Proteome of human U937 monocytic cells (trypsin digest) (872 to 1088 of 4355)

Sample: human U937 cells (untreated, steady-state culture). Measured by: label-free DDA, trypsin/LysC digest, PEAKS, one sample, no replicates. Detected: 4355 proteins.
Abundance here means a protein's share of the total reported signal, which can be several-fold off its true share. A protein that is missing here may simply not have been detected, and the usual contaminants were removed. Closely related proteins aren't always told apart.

872. Platelet-activating factor acetylhydrolase IB subunit alpha1 (PAFAH1B3) — 150 ppm
873. N-alpha-acetyltransferase 10 (NAA10) — 150 ppm
874. Cysteine and histidine-rich domain-containing protein 1 (CHORDC1) — 150 ppm
875. Transcriptional repressor p66-beta (GATAD2B) — 150 ppm
876. Cleavage stimulation factor subunit 2 (CSTF2) — 150 ppm
877. Transmembrane 9 superfamily member 3 (TM9SF3) — 150 ppm
878. Histidine--tRNA ligase, cytoplasmic (HARS1) — 150 ppm
879. Structural maintenance of chromosomes protein 4 (SMC4) — 150 ppm
880. Mitochondrial import receptor subunit TOM22 homolog (TOMM22) — 150 ppm
881. Proteasome subunit beta type-2 (PSMB2) — 140 ppm
882. Ras-related protein Rab-14 (RAB14) — 140 ppm
883. DnaJ homolog subfamily A member 2 (DNAJA2) — 140 ppm
884. Dihydrolipoyl dehydrogenase, mitochondrial (DLD) — 140 ppm
885. Oxygen-dependent coproporphyrinogen-III oxidase, mitochondrial (CPOX) — 140 ppm
886. Mediator of DNA damage checkpoint protein 1 (MDC1) — 140 ppm
887. Pseudouridylate synthase 1 homolog (PUS1) — 140 ppm
888. Peptidyl-prolyl cis-trans isomerase H (PPIH) — 140 ppm
889. 3-beta-hydroxysteroid-Delta(8),Delta(7)-isomerase (EBP) — 140 ppm
890. Golgi apparatus protein 1 (GLG1) — 140 ppm
891. Probable ATP-dependent RNA helicase DDX10 (DDX10) — 140 ppm
892. Chromobox protein homolog 5 (CBX5) — 140 ppm
893. Electrogenic aspartate/glutamate antiporter SLC25A12, mitochondrial (SLC25A12) — 140 ppm
894. Hepatoma-derived growth factor-related protein 2 (HDGFL2) — 140 ppm
895. Flap endonuclease 1 (FEN1) — 140 ppm
896. Cleavage and polyadenylation specificity factor subunit 7 (CPSF7) — 140 ppm
897. Junctional adhesion molecule A (F11R) — 140 ppm
898. Carnitine O-palmitoyltransferase 2, mitochondrial (CPT2) — 140 ppm
899. AH receptor-interacting protein (AIP) — 140 ppm
900. 26S proteasome non-ATPase regulatory subunit 14 (PSMD14) — 140 ppm
901. Protein mago nashi homolog (MAGOH) — 140 ppm
902. Translation initiation factor eIF2B subunit alpha (EIF2B1) — 140 ppm
903. Phosphatidylinositol 3,4,5-trisphosphate 5-phosphatase 1 (INPP5D) — 140 ppm
904. Acetyl-coenzyme A synthetase 2-like, mitochondrial (ACSS1) — 140 ppm
905. Dynein light chain roadblock-type 1 (DYNLRB1) — 140 ppm
906. Arginine--tRNA ligase, cytoplasmic (RARS1) — 140 ppm
907. U3 small nucleolar RNA-associated protein 14 homolog A (UTP14A) — 140 ppm
908. Nuclear pore complex protein Nup155 (NUP155) — 140 ppm
909. cAMP-dependent protein kinase type II-alpha regulatory subunit (PRKAR2A) — 140 ppm
910. U6 snRNA-associated Sm-like protein LSm2 (LSM2) — 140 ppm
911. DNA-directed RNA polymerase II subunit RPB2 (POLR2B) — 140 ppm
912. TBC1 domain family member 5 (TBC1D5) — 140 ppm
913. Fanconi anemia group I protein (FANCI) — 140 ppm
914. Cytochrome c oxidase subunit 6B1 (COX6B1) — 140 ppm
915. 2,4-dienoyl-CoA reductase [(3E)-enoyl-CoA-producing], mitochondrial (DECR1) — 140 ppm
916. Putative small nuclear ribonucleoprotein G-like protein 15 (SNRPGP15) — 140 ppm
917. Proteasome activator complex subunit 2 (PSME2) — 140 ppm
918. Clustered mitochondria protein homolog (CLUH) — 140 ppm
919. DnaJ homolog subfamily C member 10 (DNAJC10) — 140 ppm
920. eIF5-mimic protein 1 (BZW2) — 140 ppm
921. Dedicator of cytokinesis protein 11 (DOCK11) — 140 ppm
922. BolA-like protein 2 (BOLA2) — 140 ppm
923. Clathrin light chain B (CLTB) — 140 ppm
924. ATP-dependent RNA helicase DDX42 (DDX42) — 140 ppm
925. Histone H1.4 (H1-4) — 130 ppm
926. Small ribosomal subunit protein eS24 (RPS24) — 130 ppm
927. Activity-dependent neuroprotector homeobox protein (ADNP) — 130 ppm
928. Phospholipid hydroperoxide glutathione peroxidase GPX4 (GPX4) — 130 ppm
929. Zinc finger Ran-binding domain-containing protein 2 (ZRANB2) — 130 ppm
930. Ribosome maturation protein SBDS (SBDS) — 130 ppm
931. AT-rich interactive domain-containing protein 3A (ARID3A) — 130 ppm
932. AP-2 complex subunit alpha-1 (AP2A1) — 130 ppm
933. Putative protein-lysine deacylase ABHD14B (ABHD14B) — 130 ppm
934. Glutathione S-transferase kappa 1 (GSTK1) — 130 ppm
935. Translin-associated protein X (TSNAX) — 130 ppm
936. Mitochondrial import receptor subunit TOM40 homolog (TOMM40) — 130 ppm
937. Rho guanine nucleotide exchange factor 6 (ARHGEF6) — 130 ppm
938. Cytochrome c oxidase subunit 5A, mitochondrial (COX5A) — 130 ppm
939. Spliceosome associated factor 3, U4/U6 recycling protein (SART3) — 130 ppm
940. Replication factor C subunit 1 (RFC1) — 130 ppm
941. Proteasome subunit beta type-10 (PSMB10) — 130 ppm
942. Pre-mRNA-splicing factor SPF27 (BCAS2) — 130 ppm
943. Ribonuclease H2 subunit C (RNASEH2C) — 130 ppm
944. PC4 and SFRS1-interacting protein (PSIP1) — 130 ppm
945. Ras suppressor protein 1 (RSU1) — 130 ppm
946. Long-chain-fatty-acid--CoA ligase 5 (ACSL5) — 130 ppm
947. Glutathione peroxidase 1 (GPX1) — 130 ppm
948. Gem-associated protein 5 (GEMIN5) — 130 ppm
949. Mitochondrial import inner membrane translocase subunit TIM50 (TIMM50) — 130 ppm
950. General transcription factor IIF subunit 2 (GTF2F2) — 130 ppm
951. Mitochondrial-processing peptidase subunit beta (PMPCB) — 130 ppm
952. Persulfide dioxygenase ETHE1, mitochondrial (ETHE1) — 130 ppm
953. Tyrosine-protein phosphatase non-receptor type 6 (PTPN6) — 130 ppm
954. Serine/threonine-protein kinase 10 (STK10) — 130 ppm
955. Ubiquitin-associated domain-containing protein 1 (UBAC1) — 130 ppm
956. Enoyl-CoA hydratase, mitochondrial (ECHS1) — 130 ppm
957. Tropomodulin-3 (TMOD3) — 130 ppm
958. Mannose-6-phosphate isomerase (MPI) — 130 ppm
959. DNA-directed RNA polymerase II subunit RPB3 (POLR2C) — 130 ppm
960. Ribonuclease T2 (RNASET2) — 130 ppm
961. Complex I assembly factor ACAD9, mitochondrial (ACAD9) — 130 ppm
962. Nuclear inhibitor of protein phosphatase 1 (PPP1R8) — 130 ppm
963. Very-long-chain enoyl-CoA reductase (TECR) — 130 ppm
964. TBC1 domain family member 4 (TBC1D4) — 130 ppm
965. 2',3'-cyclic-nucleotide 3'-phosphodiesterase (CNP) — 130 ppm
966. Cytochrome c oxidase copper chaperone (COX17) — 130 ppm
967. Osteoclast-stimulating factor 1 (OSTF1) — 130 ppm
968. Bifunctional phosphoribosylaminoimidazole carboxylase/phosphoribosylaminoimidazole succinocarboxamide synthetase (PAICS) — 130 ppm
969. Annexin A7 (ANXA7) — 120 ppm
970. Calcium homeostasis endoplasmic reticulum protein (CHERP) — 120 ppm
971. Atlastin-3 (ATL3) — 120 ppm
972. Hexokinase-2 (HK2) — 120 ppm
973. Vacuolar protein sorting-associated protein 4B (VPS4B) — 120 ppm
974. Glutathione synthetase (GSS) — 120 ppm
975. Proteasome assembly chaperone 1 (PSMG1) — 120 ppm
976. F-box-like/WD repeat-containing protein TBL1XR1 (TBL1XR1) — 120 ppm
977. PHD finger-like domain-containing protein 5A (PHF5A) — 120 ppm
978. Adenosine 5'-monophosphoramidase HINT1 (HINT1) — 120 ppm
979. Zinc finger CCCH domain-containing protein 4 (ZC3H4) — 120 ppm
980. Serine/threonine-protein kinase N1 (PKN1) — 120 ppm
981. Brain acid soluble protein 1 (BASP1) — 120 ppm
982. Zinc transporter SLC39A7 (SLC39A7) — 120 ppm
983. Cytoskeleton-associated protein 4 (CKAP4) — 120 ppm
984. U2 snRNP-associated SURP motif-containing protein (U2SURP) — 120 ppm
985. LIM and senescent cell antigen-like-containing domain protein 1 (LIMS1) — 120 ppm
986. Adenosine deaminase (ADA) — 120 ppm
987. COP9 signalosome complex subunit 2 (COPS2) — 120 ppm
988. DNA polymerase delta subunit 2 (POLD2) — 120 ppm
989. WD repeat-containing protein 3 (WDR3) — 120 ppm
990. Exosome complex component 10 (EXOSC10) — 120 ppm
991. DnaJ homolog subfamily B member 11 (DNAJB11) — 120 ppm
992. Calcium load-activated calcium channel (TMCO1) — 120 ppm
993. Large neutral amino acids transporter small subunit 1 (SLC7A5) — 120 ppm
994. Charged multivesicular body protein 4a (CHMP4A) — 120 ppm
995. GRB10-interacting GYF protein 2 (GIGYF2) — 120 ppm
996. Glycylpeptide N-tetradecanoyltransferase 1 (NMT1) — 120 ppm
997. Telomerase RNA component interacting RNase (TRIR) — 120 ppm
998. High mobility group protein B3 (HMGB3) — 120 ppm
999. Splicing factor U2AF 35 kDa subunit (U2AF1) — 120 ppm
1000. 3',5'-cyclic-AMP phosphodiesterase 4D (PDE4D) — 120 ppm
1001. Ubiquitin carboxyl-terminal hydrolase isozyme L3 (UCHL3) — 120 ppm
1002. Hydroxymethylglutaryl-CoA lyase, mitochondrial (HMGCL) — 120 ppm
1003. Mitochondrial import inner membrane translocase subunit Tim8 A (TIMM8A) — 120 ppm
1004. Aspartate--tRNA ligase, mitochondrial (DARS2) — 120 ppm
1005. Long-chain-fatty-acid--CoA ligase 1 (ACSL1) — 120 ppm
1006. Serine/threonine-protein phosphatase 2A activator (PTPA) — 120 ppm
1007. Transmembrane emp24 domain-containing protein 10 (TMED10) — 120 ppm
1008. Serine/arginine-rich splicing factor 5 (SRSF5) — 120 ppm
1009. Cullin-4A (CUL4A) — 120 ppm
1010. Uncharacterized protein KIAA1143 (KIAA1143) — 120 ppm
1011. Mitochondrial import receptor subunit TOM34 (TOMM34) — 120 ppm
1012. Symplekin (SYMPK) — 110 ppm
1013. ADP/ATP translocase 3 (SLC25A6) — 110 ppm
1014. Copine-3 (CPNE3) — 110 ppm
1015. Vacuolar protein sorting-associated protein 26A (VPS26A) — 110 ppm
1016. Proteasome subunit beta type-3 (PSMB3) — 110 ppm
1017. Cytochrome c oxidase subunit 2 (MT-CO2) — 110 ppm
1018. Beta-hexosaminidase subunit alpha (HEXA) — 110 ppm
1019. Coronin-1C (CORO1C) — 110 ppm
1020. General transcription factor IIF subunit 1 (GTF2F1) — 110 ppm
1021. Thymidylate synthase (TYMS) — 110 ppm
1022. WD repeat-containing protein 43 (WDR43) — 110 ppm
1023. c-Myc-binding protein (MYCBP) — 110 ppm
1024. Vacuolar protein sorting-associated protein 29 (VPS29) — 110 ppm
1025. Protein jagunal homolog 1 (JAGN1) — 110 ppm
1026. Non-histone chromosomal protein HMG-17 (HMGN2) — 110 ppm
1027. AP-2 complex subunit beta (AP2B1) — 110 ppm
1028. Ran GTPase-activating protein 1 (RANGAP1) — 110 ppm
1029. Actin-related protein 2/3 complex subunit 5-like protein (ARPC5L) — 110 ppm
1030. FAST kinase domain-containing protein 4 (TBRG4) — 110 ppm
1031. DNA primase small subunit (PRIM1) — 110 ppm
1032. U3 small nucleolar RNA-interacting protein 2 (RRP9) — 110 ppm
1033. tRNA methyltransferase 10 homolog C (TRMT10C) — 110 ppm
1034. Ethanolamine-phosphate cytidylyltransferase (PCYT2) — 110 ppm
1035. U5 small nuclear ribonucleoprotein 40 kDa protein (SNRNP40) — 110 ppm
1036. Sorting nexin-1 (SNX1) — 110 ppm
1037. Interferon-induced GTP-binding protein Mx2 (MX2) — 110 ppm
1038. Small glutamine-rich tetratricopeptide repeat-containing protein alpha (SGTA) — 110 ppm
1039. Mitochondrial adenyl nucleotide antiporter SLC25A24 (SLC25A24) — 110 ppm
1040. Sorting nexin-27 (SNX27) — 110 ppm
1041. Actin-related protein 2 (ACTR2) — 110 ppm
1042. Cyclin-dependent kinase 1 (CDK1) — 110 ppm
1043. Glutaredoxin-1 (GLRX) — 110 ppm
1044. Serine/threonine-protein phosphatase 6 regulatory subunit 1 (PPP6R1) — 110 ppm
1045. Nucleolar complex protein 3 homolog (NOC3L) — 110 ppm
1046. Leucine-rich repeat-containing protein 40 (LRRC40) — 110 ppm
1047. Ganglioside GM2 activator (GM2A) — 110 ppm
1048. GDP-L-fucose synthase (GFUS) — 110 ppm
1049. Inosine-5'-monophosphate dehydrogenase 1 (IMPDH1) — 110 ppm
1050. Succinate--CoA ligase [ADP/GDP-forming] subunit alpha, mitochondrial (SUCLG1) — 110 ppm
1051. Ribonucleases P/MRP protein subunit POP1 (POP1) — 110 ppm
1052. Resistin (RETN) — 110 ppm
1053. RNA-binding protein NOB1 (NOB1) — 110 ppm
1054. 2',5'-phosphodiesterase 12 (PDE12) — 110 ppm
1055. Heat shock protein 105 kDa (HSPH1) — 110 ppm
1056. Small ribosomal subunit protein uS14 (RPS29) — 110 ppm
1057. TIP41-like protein (TIPRL) — 110 ppm
1058. Dual E2 ubiquitin-conjugating enzyme/E3 ubiquitin-protein ligase BIRC6 (BIRC6) — 110 ppm
1059. CAAX prenyl protease 1 homolog (ZMPSTE24) — 110 ppm
1060. U4/U6.U5 tri-snRNP-associated protein 1 (SART1) — 110 ppm
1061. LRP chaperone MESD (MESD) — 110 ppm
1062. Nucleoplasmin-3 (NPM3) — 110 ppm
1063. Beta-arrestin-2 (ARRB2) — 110 ppm
1064. Rho GTPase-activating protein 1 (ARHGAP1) — 110 ppm
1065. Probable ATP-dependent RNA helicase DDX27 (DDX27) — 110 ppm
1066. Transmembrane protein 43 (TMEM43) — 110 ppm
1067. E3 ubiquitin/ISG15 ligase TRIM25 (TRIM25) — 100 ppm
1068. Flotillin-2 (FLOT2) — 100 ppm
1069. CD99 antigen (CD99) — 100 ppm
1070. Protein O-GlcNAcase (OGA) — 100 ppm
1071. Programmed cell death protein 6 (PDCD6) — 100 ppm
1072. Probable ATP-dependent RNA helicase DDX23 (DDX23) — 100 ppm
1073. Translocator protein (TSPO) — 100 ppm
1074. Replication factor C subunit 2 (RFC2) — 100 ppm
1075. Coactosin-like protein (COTL1) — 100 ppm
1076. Adenylosuccinate lyase (ADSL) — 100 ppm
1077. 1-phosphatidylinositol 4,5-bisphosphate phosphodiesterase beta-3 (PLCB3) — 100 ppm
1078. Dynactin subunit 1 (DCTN1) — 100 ppm
1079. RNA-binding motif protein, X chromosome (RBMX) — 100 ppm
1080. Spliceosome-associated protein CWC27 homolog (CWC27) — 100 ppm
1081. Succinate--CoA ligase [ADP-forming] subunit beta, mitochondrial (SUCLA2) — 100 ppm
1082. Zinc finger CCCH domain-containing protein 18 (ZC3H18) — 100 ppm
1083. Copper transport protein ATOX1 (ATOX1) — 100 ppm
1084. Bifunctional 3'-phosphoadenosine 5'-phosphosulfate synthase 1 (PAPSS1) — 100 ppm
1085. Ribosome biogenesis protein BOP1 (BOP1) — 100 ppm
1086. Tetratricopeptide repeat protein 1 (TTC1) — 100 ppm
1087. Membrane-associated progesterone receptor component 1 (PGRMC1) — 100 ppm
1088. Cytochrome c oxidase subunit 5B, mitochondrial (COX5B) — 100 ppm